**5566596 E1 ubiquitin-activating enzyme in Aedes aegypti**

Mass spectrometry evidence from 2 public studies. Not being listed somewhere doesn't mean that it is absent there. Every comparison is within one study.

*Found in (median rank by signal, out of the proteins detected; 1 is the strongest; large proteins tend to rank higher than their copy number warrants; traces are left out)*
• testis (Aedes aegypti with Wolbachia pipientis) — #96 of 2400 (1 study)
• embryo (Aedes aegypti with Wolbachia pipientis) — #78 of 1000 (1 study)
• midgut — #370 of 2900 (1 study)